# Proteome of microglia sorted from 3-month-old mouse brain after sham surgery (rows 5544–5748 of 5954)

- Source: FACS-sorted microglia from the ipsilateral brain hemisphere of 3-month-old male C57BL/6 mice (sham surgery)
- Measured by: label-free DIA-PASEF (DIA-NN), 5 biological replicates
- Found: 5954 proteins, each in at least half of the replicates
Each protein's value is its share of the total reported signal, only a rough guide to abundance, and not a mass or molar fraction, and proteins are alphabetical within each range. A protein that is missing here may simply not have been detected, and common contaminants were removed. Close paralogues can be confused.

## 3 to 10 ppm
- Acaca – Acetyl-CoA carboxylase 1
- Acad11 – Acyl-CoA dehydrogenase family member 11
- Adam23 – Disintegrin and metalloproteinase domain-containing protein 23
- Aff1 – AF4/FMR2 family member 1
- Aggf1 – Angiogenic factor with G patch and FHA domains 1
- Akap5 – A-kinase anchor protein 5
- Akap7 – A-kinase anchor protein 7 isoform gamma
- Ap4m1 – AP-4 complex subunit mu-1
- Ap5z1 – AP-5 complex subunit zeta-1
- Apaf1 – Apoptotic protease-activating factor 1
- Arhgef18 – Rho guanine nucleotide exchange factor 18
- Asah2 – Neutral ceramidase
- Ascc3 – Activating signal cointegrator 1 complex subunit 3
- Ass1 – Argininosuccinate synthase
- Atf3 – Cyclic AMP-dependent transcription factor ATF-3
- Atp4a – Potassium-transporting ATPase alpha chain 1
- Baz2a – Bromodomain adjacent to zinc finger domain protein 2A
- Bbx – HMG box transcription factor BBX
- Bcat1 – Branched-chain-amino-acid aminotransferase, cytosolic
- Bmal1 – Basic helix-loop-helix ARNT-like protein 1
- C2cd2l – Phospholipid transfer protein C2CD2L
- Camk2b – Calcium/calmodulin-dependent protein kinase type II subunit beta
- Card6 – Caspase recruitment domain family, member 6
- Casc3 – Protein CASC3
- Cbfa2t2 – Protein CBFA2T2
- Ccdc186 – Coiled-coil domain-containing protein 186
- Ccdc85c – Coiled-coil domain-containing protein 85C
- Cep152 – Centrosomal protein of 152 kDa
- Cep95 – Centrosomal protein of 95 kDa
- Chd1 – Chromodomain-helicase-DNA-binding protein 1
- Chil3 – Chitinase-like protein 3
- Chst14 – Carbohydrate sulfotransferase 14
- Cntrob – Centrobin
- Cog1 – Conserved oligomeric Golgi complex subunit 1
- Coq10a – Coenzyme Q-binding protein COQ10 homolog B, mitochondrial
- Crnn – Cornulin
- Crybg3 – Beta-gamma crystallin domain containing 3
- Ctnna2 – Catenin alpha-2
- Ctsk – Cathepsin K
- Ctu1 – Cytoplasmic tRNA 2-thiolation protein 1
- Ddx54 – ATP-dependent RNA helicase DDX54
- Dennd5a – DENN domain-containing protein 5A
- Dlg4 – Disks large homolog 4
- Dnajc30 – DnaJ homolog subfamily C member 30, mitochondrial
- Dpp6 – A-type potassium channel modulatory protein DPP6
- Dpy19l4 – Probable C-mannosyltransferase DPY19L4
- Dram2 – DNA damage-regulated autophagy modulator protein 2
- Dtd2 – D-aminoacyl-tRNA deacylase 2
- Dtx3 – Probable E3 ubiquitin-protein ligase DTX3
- Eef1a2 – Elongation factor 1-alpha 2
- Efr3a – Protein EFR3 homolog A
- Egr1 – Early growth response protein 1
- Ehd2 – EH domain-containing protein 2
- Elp3 – Elongator complex protein 3
- Fam234a – Protein FAM234A
- Filip1l – Filamin A-interacting protein 1-like
- Fmod – Fibromodulin
- Fntb – Protein farnesyltransferase subunit beta
- Foxn3 – Forkhead box protein N3
- Galt – Galactose-1-phosphate uridylyltransferase
- Gm7694 – Predicted gene 7694
- Gne – Bifunctional UDP-N-acetylglucosamine 2-epimerase/N-acetylmannosamine kinase
- Gnptg – N-acetylglucosamine-1-phosphotransferase subunit gamma
- Gpr137b – Integral membrane protein GPR137B
- Gria2 – Glutamate receptor 2
- Gtpbp3 – 5-taurinomethyluridine-[tRNA] synthase subunit GTPB3, mitochondrial
- H2-T23 – H-2 class I histocompatibility antigen, D-37 alpha chain
- Hbp1 – HMG box-containing protein 1
- Hdac6 – Protein deacetylase HDAC6
- Hepacam – Hepatic and glial cell adhesion molecule
- Hps3 – BLOC-2 complex member HPS3
- Hsf1 – Heat shock factor protein 1
- Ift20 – Intraflagellar transport protein 20 homolog
- Ift25 – Intraflagellar transport protein 25 homolog
- Inpp5k – Inositol polyphosphate 5-phosphatase K
- Ireb2 – Iron-responsive element-binding protein 2
- Isg20 – Interferon-stimulated gene 20 kDa protein
- Itga1 – Integrin alpha-1
- Itgax – Integrin alpha-X
- Itih3 – Inter-alpha-trypsin inhibitor heavy chain H3
- Itpripl1 – Inositol 1,4,5-trisphosphate receptor-interacting protein-like 1
- Kbtbd2 – Kelch repeat and BTB domain-containing protein 2
- Kcnab2 – Voltage-gated potassium channel subunit beta-2
- Kdm5b – Lysine-specific demethylase 5B
- Kdm5c – Lysine-specific demethylase 5C
- Keap1 – Kelch-like ECH-associated protein 1
- Kyat1 – Kynurenine--oxoglutarate transaminase 1
- Lgi1 – Leucine-rich glioma-inactivated protein 1
- Lrrk1 – Leucine-rich repeat serine/threonine-protein kinase 1
- Lyar – Cell growth-regulating nucleolar protein
- Malt1 – Mucosa-associated lymphoid tissue lymphoma translocation protein 1 homolog
- Mapda – N6-Methyl-AMP deaminase
- Mcm6 – DNA replication licensing factor MCM6
- Mfn1 – Mitofusin-1
- Mia – Melanoma-derived growth regulatory protein
- Mid1ip1 – Mid1-interacting protein 1
- Mipep – Mitochondrial intermediate peptidase
- Mlh1 – DNA mismatch repair protein Mlh1
- Mlst8 – Target of rapamycin complex subunit LST8
- Mrpl34 – Large ribosomal subunit protein bL34m
- Mrps18b – Small ribosomal subunit protein mS40
- Mthfr – Methylenetetrahydrofolate reductase (NADPH)
- Mtmr12 – Myotubularin-related protein 12
- Naa25 – N-alpha-acetyltransferase 25, NatB auxiliary subunit
- Nat9 – Alpha/beta-tubulin-N-acetyltransferase 9
- Ncan – Neurocan core protein
- Nfasc – Neurofascin
- Nfkbie – NF-kappa-B inhibitor epsilon
- Ngrn – Neugrin
- Nol7 – U3 small nucleolar RNA-associated protein NOL7
- Nop53 – Ribosome biogenesis protein NOP53
- Nrip1 – Nuclear receptor-interacting protein 1
- Nsun4 – 5-cytosine rRNA methyltransferase NSUN4
- Nt5dc2 – 5'-nucleotidase domain containing 2
- Nthl1 – Endonuclease III-like protein 1
- Ntrk2 – BDNF/NT-3 growth factors receptor
- Nudt12 – NAD-capped RNA hydrolase NUDT12
- Ociad2 – OCIA domain-containing protein 2
- Opcml – Opioid binding protein/cell adhesion molecule-like
- Parp10 – Protein mono-ADP-ribosyltransferase PARP10
- Pars2 – Probable proline--tRNA ligase, mitochondrial
- Pcgf6 – Polycomb group RING finger protein 6
- Pdf – Peptide deformylase, mitochondrial
- Pgghg – Protein-glucosylgalactosylhydroxylysine glucosidase
- Pid1 – PTB-containing, cubilin and LRP1-interacting protein
- Plcb1 – 1-phosphatidylinositol 4,5-bisphosphate phosphodiesterase beta-1
- Plekhg6 – Pleckstrin homology domain-containing family G member 6
- Plxna4 – Plexin-A4
- Pnisr – Arginine/serine-rich protein PNISR
- Pola2 – DNA polymerase alpha subunit B
- Polr1b – DNA-directed RNA polymerase I subunit RPA2
- Pop4 – Ribonuclease P protein subunit p29
- Prkar2b – cAMP-dependent protein kinase type II-beta regulatory subunit
- Prrc2b – Protein PRRC2B
- Q5EBG8 – Uncharacterized protein C1orf50 homolog
- Q8C3W1 – Uncharacterized protein C1orf198 homolog
- Rab23 – Ras-related protein Rab-23
- Rasgrp3 – RAS, guanyl releasing protein 3
- Rcan3 – Calcipressin-3
- Recql – ATP-dependent DNA helicase Q1
- Resf1 – Retroelement silencing factor 1
- Rin2 – Ras and Rab interactor 2
- Rnf135 – E3 ubiquitin-protein ligase RNF135
- Rpusd2 – Pseudouridylate synthase RPUSD2
- Rrm2b – Ribonucleoside-diphosphate reductase subunit M2 B
- Rrp36 – Ribosomal RNA processing protein 36 homolog
- Rsl24d1 – Probable ribosome biogenesis protein RLP24
- Ryr2 – Ryanodine receptor 2
- Samd4b – Protein Smaug homolog 2
- Scaper – S phase cyclin A-associated protein in the ER
- Sec14l1 – SEC14-like protein 1
- Sec24d – SEC24 homolog D, COPII coat complex component
- Septin4 – Septin-4
- Setdb2 – Histone-lysine N-methyltransferase SETDB2
- Shprh – E3 ubiquitin-protein ligase SHPRH
- Siae – Sialate O-acetylesterase
- Sirt6 – NAD-dependent protein deacylase sirtuin-6
- Slc25a23 – Mitochondrial adenyl nucleotide antiporter SLC25A23
- Slc25a46 – Mitochondrial outer membrane protein SLC25A46
- Slc30a1 – Proton-coupled zinc antiporter SLC30A1
- Slc30a9 – Proton-coupled zinc antiporter SLC30A9, mitochondrial
- Slc41a3 – Solute carrier family 41 member 3
- Smarcad1 – SWI/SNF-related matrix-associated actin-dependent regulator of chromatin subfamily A containing DEAD/H box 1
- Snx10 – Sorting nexin-10
- Snx14 – Sorting nexin-14
- Spg11 – Spatacsin
- Stard7 – StAR-related lipid transfer protein 7, mitochondrial
- Taf3 – Transcription initiation factor TFIID subunit 3
- Tank – TRAF family member-associated NF-kappa-B activator
- Thap12 – 52 kDa repressor of the inhibitor of the protein kinase
- Thnsl1 – Threonine synthase-like 1
- Tmem222 – Transmembrane protein 222
- Tmod1 – Tropomodulin-1
- Tmppe – Transmembrane protein with metallophosphoesterase domain
- Tnfrsf21 – Tumor necrosis factor receptor superfamily member 21
- Top3b – DNA topoisomerase 3-beta-1
- Tpcn1 – Two pore calcium channel protein 1
- Trim12a – Tripartite motif-containing protein 12A
- Trim32 – E3 ubiquitin-protein ligase TRIM32
- Ttc9 – Tetratricopeptide repeat protein 9A
- Txndc15 – Thioredoxin domain-containing protein 15
- Ubac1 – Ubiquitin-associated domain-containing protein 1
- Ubr1 – E3 ubiquitin-protein ligase UBR1
- Ulk3 – Serine/threonine-protein kinase ULK3
- Usp28 – Ubiquitin carboxyl-terminal hydrolase 28
- Utp4 – U3 small nucleolar RNA-associated protein 4 homolog
- Uvssa – UV-stimulated scaffold protein A
- Vps50 – Syndetin
- Wdr3 – WD repeat-containing protein 3
- Wdr46 – WD repeat-containing protein 46
- Xaf1 – XIAP-associated factor 1
- Zbtb1 – Zinc finger and BTB domain-containing protein 1
- Zbtb33 – Transcriptional regulator Kaiso
- Zc3h10 – Zinc finger CCCH domain-containing protein 10
- Zc3h7a – Zinc finger CCCH type containing 7 A
- Zcchc17 – Zinc finger CCHC domain-containing protein 17
- Zfand6 – AN1-type zinc finger protein 6
- Zfp217 – Zinc finger protein 217
- Zfp292 – Zinc finger protein 292
- Zfp512b – Zinc finger protein 512B
- Zfp646 – Zinc finger protein 646
- Znf131 – Zinc finger protein 131
- Znf219 – Zinc finger protein 219
- Znf276 – Zinc finger protein 276
- Znrd2 – Protein ZNRD2